# Sus scrofa TRAPPC12 (Trafficking protein particle complex subunit 12)

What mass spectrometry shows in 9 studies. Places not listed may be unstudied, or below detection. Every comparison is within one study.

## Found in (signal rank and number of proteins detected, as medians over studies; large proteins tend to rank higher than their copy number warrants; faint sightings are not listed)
  duodenum: #2000 of 3500 (1 study)
  distal colon: #1900 of 3200 (1 study)
  endometrium: #2800 of 5100 (1 study)
  pancreas: #3500 of 6900 (1 study)
  pancreatic ductal organoids: #3800 of 8300 (1 study)
  lung: #2900 of 4600 (1 study)
  cerebral cortex: #3100 of 4600 (1 study)
  lung: #3800 of 6100 (1 study)
  liver: #3600 of 5600 (1 study)
  caudate nucleus: #3400 of 5100 (1 study)
  right ventricle: #3500 of 5000 (1 study)